MT1M (Metallothionein-1M) in Homo sapiens

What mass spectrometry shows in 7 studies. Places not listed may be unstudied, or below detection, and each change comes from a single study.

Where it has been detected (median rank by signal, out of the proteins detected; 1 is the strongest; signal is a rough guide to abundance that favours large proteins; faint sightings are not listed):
• CD4+CCR6+ T cells | rank 3300 of 5000 (1 study)

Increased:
• 5 µM CdCl2 (24 h) vs untreated, in human BEAS-2B bronchial epithelial cells: quantified only in 5 µM Cd (n=6)
• live pathobiont cocktail (24 h) vs no treatment, in preterm infant-derived intestinal epithelial organoid monolayers: quantified only in live pathobionts (n=3)
• JPH203 plus MK-2206 vs JPH203 alone, in human MIA PaCa-2 pancreatic cancer cells: 1.4-fold (n=3)

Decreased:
• embryoid bodies vs iPSCs, in embryoid bodies differentiated from human hi12 iPSCs vs human hi12 induced pluripotent stem cells: 2.5-fold (n=3)
• palbociclib (7 days) vs DMSO, serum-free medium for the last 24 h, in human MDA-MB-231 breast cancer cells: 1.3-fold (n=3)
• day 2 vs day 0 of adipogenic induction, no inhibitor, in human mesenchymal stem cells during induced adipogenic differentiation: 4.4-fold (n=3)